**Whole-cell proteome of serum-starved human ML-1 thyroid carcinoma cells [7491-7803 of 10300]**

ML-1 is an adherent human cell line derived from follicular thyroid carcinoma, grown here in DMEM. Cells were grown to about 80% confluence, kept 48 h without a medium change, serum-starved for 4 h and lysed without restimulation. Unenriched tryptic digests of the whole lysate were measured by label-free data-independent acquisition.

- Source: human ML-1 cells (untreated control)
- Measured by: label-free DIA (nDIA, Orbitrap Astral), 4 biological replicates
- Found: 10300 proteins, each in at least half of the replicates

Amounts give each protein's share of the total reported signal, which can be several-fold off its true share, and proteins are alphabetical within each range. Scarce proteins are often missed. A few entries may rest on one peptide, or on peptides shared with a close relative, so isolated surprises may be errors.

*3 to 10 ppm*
Gene	Name
AADAT	Kynurenine/alpha-aminoadipate aminotransferase, mitochondrial
ABRAXAS1	BRCA1-A complex subunit Abraxas 1
ADAP1	Arf-GAP with dual PH domain-containing protein 1
ADAT1	tRNA-specific adenosine deaminase 1
ADCY7	Adenylate cyclase type 7
ADCY9	Adenylate cyclase type 9
AFG1L	AFG1-like ATPase
AKR1C2	Aldo-keto reductase family 1 member C2
AMMECR1L	AMMECR1-like protein
ANKIB1	Ankyrin repeat and IBR domain-containing protein 1
ANKRD11	Ankyrin repeat domain-containing protein 11
ANKRD26	Ankyrin repeat domain-containing protein 26
ARAP2	Arf-GAP with Rho-GAP domain, ANK repeat and PH domain-containing protein 2
ARHGAP28	Rho GTPase-activating protein 28
ARMCX5	Armadillo repeat-containing X-linked protein 5
ARNT	Aryl hydrocarbon receptor nuclear translocator
ARRDC1	Arrestin domain-containing protein 1
ARSD	Arylsulfatase D
ASB3	Ankyrin repeat and SOCS box protein 3
ATAT1	Alpha-tubulin N-acetyltransferase 1
ATP8A1	Phospholipid-transporting ATPase IA
ATPSCKMT	ATP synthase subunit C lysine N-methyltransferase
ATXN1L	Ataxin-1-like
BANP	Protein BANP
BBS5	BBSome complex member BBS5
BCL7A	B-cell CLL/lymphoma 7 protein family member A
BCLAF3	BCLAF1 and THRAP3 family member 3
BMERB1	bMERB domain-containing protein 1
BRF1	Transcription factor IIIB 90 kDa subunit
BRWD3	Bromodomain and WD repeat-containing protein 3
BTBD1	BTB/POZ domain-containing protein 1
BTRC	F-box/WD repeat-containing protein 1A
C19orf47	Uncharacterized protein C19orf47
C1R	Complement C1r subcomponent
C2orf69	Mitochondrial protein C2orf69
C2orf76	UPF0538 protein C2orf76
C4A	Complement C4-A
C6orf47	Uncharacterized protein C6orf47
CA12	Carbonic anhydrase 12
CACTIN	Splicing factor Cactin
CALB2	Calretinin
CAPS	Calcyphosin
CARD10	Caspase recruitment domain-containing protein 10
CARD8	Caspase recruitment domain-containing protein 8
CASZ1	Zinc finger protein castor homolog 1
CCBE1	Collagen and calcium-binding EGF domain-containing protein 1
CCDC32	Coiled-coil domain-containing protein 32
CCDC71	Coiled-coil domain-containing protein 71
CCDC85C	Coiled-coil domain-containing protein 85C
CDCA3	Cell division cycle-associated protein 3
CDK2AP1	Cyclin-dependent kinase 2-associated protein 1
CENPA	Histone H3-like centromeric protein A
CENPN	Centromere protein N
CEP120	Centrosomal protein of 120 kDa
CEP192	Centrosomal protein of 192 kDa
CHN1	N-chimaerin
CHPT1	Cholinephosphotransferase 1
CKAP2L	Cytoskeleton-associated protein 2-like
CLEC2B	C-type lectin domain family 2 member B
CLIP4	CAP-Gly domain-containing linker protein 4
CLSPN	Claspin
COQ2	4-hydroxybenzoate polyprenyltransferase, mitochondrial
COX18	Cytochrome c oxidase assembly protein COX18, mitochondrial
CREB3L1	Cyclic AMP-responsive element-binding protein 3-like protein 1
CSGALNACT1	Chondroitin sulfate N-acetylgalactosaminyltransferase 1
CYB561	Transmembrane ascorbate-dependent reductase CYB561
CYB561A3	Lysosomal membrane ascorbate-dependent ferrireductase CYB561A3
CYB5R4	Cytochrome b5 reductase 4
CYTH1	Cytohesin-1
DDR1	Epithelial discoidin domain-containing receptor 1
DDX11	ATP-dependent DNA helicase DDX11
DDX12P	Putative ATP-dependent DNA helicase DDX12
DENND1A	DENN domain-containing protein 1A
DEPDC1B	DEP domain-containing protein 1B
DHRS11	Dehydrogenase/reductase SDR family member 11
DLX1	Homeobox protein DLX-1
DNAJC18	DnaJ homolog subfamily C member 18
DNAL1	Dynein axonemal light chain 1
DNAL4	Dynein axonemal light chain 4
DTWD1	tRNA-uridine aminocarboxypropyltransferase 1
DUOX1	Dual oxidase 1
DYNC2LI1	Cytoplasmic dynein 2 light intermediate chain 1
ECT2	Protein ECT2
EDIL3	EGF-like repeat and discoidin I-like domain-containing protein 3
EFCAB12	EF-hand calcium-binding domain-containing protein 12
EFCAB14	EF-hand calcium-binding domain-containing protein 14
EHHADH	Peroxisomal bifunctional enzyme
EME1	Structure-specific endonuclease subunit EME1
ENG	Endoglin
ERAP2	Endoplasmic reticulum aminopeptidase 2
ETFBKMT	Electron transfer flavoprotein beta subunit lysine methyltransferase
FAM107B	Protein FAM107B
FAM171A2	Protein FAM171A2
FAM83G	Protein FAM83G
FAP	Prolyl endopeptidase FAP
FBXL4	F-box/LRR-repeat protein 4
FBXO28	F-box only protein 28
FGGY	FGGY carbohydrate kinase domain-containing protein
FOXP4	Forkhead box protein P4
FRRS1	Ferric-chelate reductase 1
FUNDC1	FUN14 domain-containing protein 1
FZD7	Frizzled-7
GABPB1	GA-binding protein subunit beta-1
GDPD3	Lysophospholipase D GDPD3
GEM	GTP-binding protein GEM
GEN1	Flap endonuclease GEN homolog 1
GNG2	Guanine nucleotide-binding protein G(I)/G(S)/G(O) subunit gamma-2
GPCPD1	Glycerophosphocholine phosphodiesterase GPCPD1
GPSM2	G-protein-signaling modulator 2
GRPEL2	GrpE protein homolog 2, mitochondrial
GTF2IRD1	General transcription factor II-I repeat domain-containing protein 1
GTF3C6	General transcription factor 3C polypeptide 6
HACD4	Very-long-chain (3R)-3-hydroxyacyl-CoA dehydratase 4
HAUS1	HAUS augmin-like complex subunit 1
HDDC3	Guanosine-3',5'-bis(diphosphate) 3'-pyrophosphohydrolase MESH1
HEG1	Protein HEG homolog 1
HHEX	Hematopoietically-expressed homeobox protein HHEX
HJURP	Holliday junction recognition protein
HLA-E	HLA class I histocompatibility antigen, alpha chain E
HPGD	15-hydroxyprostaglandin dehydrogenase [NAD(+)]
IFT52	Intraflagellar transport protein 52 homolog
IGSF1	Immunoglobulin superfamily member 1
IL1R1	Interleukin-1 receptor type 1
ING3	Inhibitor of growth protein 3
IP6K1	Inositol hexakisphosphate kinase 1
IPP	Actin-binding protein IPP
IQSEC1	IQ motif and SEC7 domain-containing protein 1
IRX2	Iroquois-class homeodomain protein IRX-2
ITGB8	Integrin beta-8
JADE1	Protein Jade-1
KCNAB1	Voltage-gated potassium channel subunit beta-1
KCNMA1	Calcium-activated potassium channel subunit alpha-1
KLC3	Kinesin light chain 3
KRT17	Keratin, type I cytoskeletal 17
KXD1	KxDL motif-containing protein 1
LAMA4	Laminin subunit alpha-4
LARP1B	La-related protein 1B
LDOC1	Protein LDOC1
LIMK2	LIM domain kinase 2
LMTK2	Serine/threonine-protein kinase LMTK2
LRIG1	Leucine-rich repeats and immunoglobulin-like domains protein 1
LRP8	Low-density lipoprotein receptor-related protein 8
LZTS1	Leucine zipper putative tumor suppressor 1
LZTS2	Leucine zipper putative tumor suppressor 2
MAF1	Repressor of RNA polymerase III transcription MAF1 homolog
MAP7	Ensconsin
MARVELD1	MARVEL domain-containing protein 1
MAST3	Microtubule-associated serine/threonine-protein kinase 3
MASTL	Serine/threonine-protein kinase greatwall
MAZ	Myc-associated zinc finger protein
MBNL2	Muscleblind-like protein 2
MDM1	Nuclear protein MDM1
MELTF	Melanotransferrin
METAP1D	Methionine aminopeptidase 1D, mitochondrial
METTL2A	tRNA N(3)-cytidine methyltransferase METTL2A
MFSD8	Major facilitator superfamily domain-containing protein 8
MIB1	E3 ubiquitin-protein ligase MIB1
MIB2	E3 ubiquitin-protein ligase MIB2
MIGA1	Mitoguardin 1
MITD1	MIT domain-containing protein 1
MLLT3	Protein AF-9
MLXIP	MLX-interacting protein
MME	Neprilysin
MOB3A	MOB kinase activator 3A
MOCS1	Molybdenum cofactor biosynthesis protein 1
MPV17	Mitochondrial inner membrane protein Mpv17
MPV17L	Mpv17-like protein
MPV17L2	Mpv17-like protein 2
MSL1	Male-specific lethal 1 homolog
MTG2	Mitochondrial ribosome-associated GTPase 2
MTMR4	Phosphatidylinositol-3,5-bisphosphate 3-phosphatase MTMR4
MTMR7	Phosphatidylinositol-3-phosphate phosphatase MTMR7
MYSM1	Deubiquitinase MYSM1
MZT1	Mitotic-spindle organizing protein 1
NEIL2	Endonuclease 8-like 2
NFAT5	Nuclear factor of activated T-cells 5
NFATC3	Nuclear factor of activated T-cells, cytoplasmic 3
NFX1	Transcriptional repressor NF-X1
NR2C1	Nuclear receptor subfamily 2 group C member 1
NTAQ1	Protein N-terminal glutamine amidohydrolase
NUDT15	Nucleotide triphosphate diphosphatase NUDT15
OAF	Out at first protein homolog
ODF2	Outer dense fiber protein 2
OPLAH	5-oxoprolinase
P2RX4	P2X purinoceptor 4
PAN2	PAN2-PAN3 deadenylation complex catalytic subunit PAN2
PAQR3	Progestin and adipoQ receptor family member 3
PATJ	InaD-like protein
PCDH1	Protocadherin-1
PCSK1N	ProSAAS
PEX12	Peroxisome assembly protein 12
PICK1	PRKCA-binding protein
PIGBOS1	Protein PIGBOS1
PIK3C2B	Phosphatidylinositol 4-phosphate 3-kinase C2 domain-containing subunit beta
PIK3IP1	Phosphoinositide-3-kinase-interacting protein 1
PKNOX1	Homeobox protein PKNOX1
PLCE1	1-phosphatidylinositol 4,5-bisphosphate phosphodiesterase epsilon-1
PLD2	Phospholipase D2
PLEKHA8	Pleckstrin homology domain-containing family A member 8
PLEKHG3	Pleckstrin homology domain-containing family G member 3
PLXNA4	Plexin-A4
POC5	Centrosomal protein POC5
POLE2	DNA polymerase epsilon subunit 2
POLI	DNA polymerase iota
POLR3G	DNA-directed RNA polymerase III subunit RPC7
PPDPF	Pancreatic progenitor cell differentiation and proliferation factor
PPP1R13B	Apoptosis-stimulating of p53 protein 1
PPP2R3C	Serine/threonine-protein phosphatase 2A regulatory subunit B'' subunit gamma
PRELID1	PRELI domain-containing protein 1, mitochondrial
PRKCQ	Protein kinase C theta type
PRPF40B	Pre-mRNA-processing factor 40 homolog B
PRR3	Proline-rich protein 3
PRXL2C	Peroxiredoxin-like 2C
PTTG1IP	Pituitary tumor-transforming gene 1 protein-interacting protein
PTX3	Pentraxin-related protein PTX3
PUSL1	tRNA pseudouridine synthase-like 1
PYROXD1	Pyridine nucleotide-disulfide oxidoreductase domain-containing protein 1
RAB11FIP2	Rab11 family-interacting protein 2
RAD51AP1	RAD51-associated protein 1
RANGRF	Ran guanine nucleotide release factor
RAP1GAP	Rap1 GTPase-activating protein 1
RASSF1	Ras association domain-containing protein 1
RCAN1	Calcipressin-1
RGL2	Ral guanine nucleotide dissociation stimulator-like 2
RHPN2	Rhophilin-2
RIPK4	Receptor-interacting serine/threonine-protein kinase 4
RMI2	RecQ-mediated genome instability protein 2
RPS6KA5	Ribosomal protein S6 kinase alpha-5
RTP4	Receptor-transporting protein 4
RTTN	Rotatin
RUNDC1	RUN domain-containing protein 1
RWDD2B	RWD domain-containing protein 2B
SARAF	Store-operated calcium entry-associated regulatory factor
SCAPER	S phase cyclin A-associated protein in the endoplasmic reticulum
SEMA7A	Semaphorin-7A
SEPTIN1	Septin-1
SESN1	Sestrin-1
SFXN5	Sideroflexin-5
SH3RF2	E3 ubiquitin-protein ligase SH3RF2
SIK2	Serine/threonine-protein kinase SIK2
SIKE1	Suppressor of IKBKE 1
SIRPA	Tyrosine-protein phosphatase non-receptor type substrate 1
SKP2	S-phase kinase-associated protein 2
SLC19A1	Reduced folate transporter
SLC20A2	Sodium-dependent phosphate transporter 2
SLC25A52	Mitochondrial nicotinamide adenine dinucleotide transporter SLC25A52
SLC26A11	Sodium-independent sulfate anion transporter
SLC35D1	Nucleotide sugar transporter SLC35D1
SLC37A3	Sugar phosphate exchanger 3
SLC50A1	Sugar transporter SWEET1
SLCO4A1	Solute carrier organic anion transporter family member 4A1
SMURF2	E3 ubiquitin-protein ligase SMURF2
SNX13	Sorting nexin-13
SNX25	Sorting nexin-25
SORBS1	Sorbin and SH3 domain-containing protein 1
SOS2	Son of sevenless homolog 2
SOX9	Transcription factor SOX-9
SPHK1	Sphingosine kinase 1
ST6GAL1	Beta-galactoside alpha-2,6-sialyltransferase 1
STEAP2	Metalloreductase STEAP2
STK33	Serine/threonine-protein kinase 33
STK35	Serine/threonine-protein kinase 35
SUPT3H	Transcription initiation protein SPT3 homolog
SVBP	Small vasohibin-binding protein
SYNPO2	Synaptopodin-2
TBC1D16	TBC1 domain family member 16
TBC1D9	TBC1 domain family member 9
TBX2	T-box transcription factor TBX2
TENT5A	Terminal nucleotidyltransferase 5A
TEX44	Testis-expressed protein 44
TGFB2	Transforming growth factor beta-2 proprotein
TGIF1	Homeobox protein TGIF1
TLL2	Tolloid-like protein 2
TM2D1	TM2 domain-containing protein 1
TMEM101	Transmembrane protein 101
TMEM248	Transmembrane protein 248
TMEM259	Membralin
TMEM268	Transmembrane protein 268
TMEM50B	Transmembrane protein 50B
TMEM62	Transmembrane protein 62
TMEM67	Meckelin
TP53I11	Tumor protein p53-inducible protein 11
TPRN	Taperin
TRAF7	E3 ubiquitin-protein ligase TRAF7
TRAM2	Translocating chain-associated membrane protein 2
TRIM13	E3 ubiquitin-protein ligase TRIM13
TRIM72	Tripartite motif-containing protein 72
TSC22D3	TSC22 domain family protein 3
TSEN2	tRNA-splicing endonuclease subunit Sen2
TSPAN10	Tetraspanin-10
TTC39A	Tetratricopeptide repeat protein 39A
TXNL4B	Thioredoxin-like protein 4B
TYK2	Non-receptor tyrosine-protein kinase TYK2
UBE2F	NEDD8-conjugating enzyme UBE2F
UBL3	Ubiquitin-like protein 3
UBN2	Ubinuclein-2
UBXN8	UBX domain-containing protein 8
UCK1	Uridine-cytidine kinase 1
USP20	Ubiquitin carboxyl-terminal hydrolase 20
VLDLR	Very low-density lipoprotein receptor
WDR17	WD repeat-containing protein 17
WIPI1	WD repeat domain phosphoinositide-interacting protein 1
WWOX	WW domain-containing oxidoreductase
YOD1	Ubiquitin thioesterase OTU1
ZBTB11	Zinc finger and BTB domain-containing protein 11
ZFYVE21	Zinc finger FYVE domain-containing protein 21
ZFYVE27	Protrudin
ZNF114	Zinc finger protein 114
ZNF22	Zinc finger protein 22
ZNF280D	Zinc finger protein 280D
ZNF316	Zinc finger protein 316
ZNF511	Zinc finger protein 511
ZNF770	Zinc finger protein 770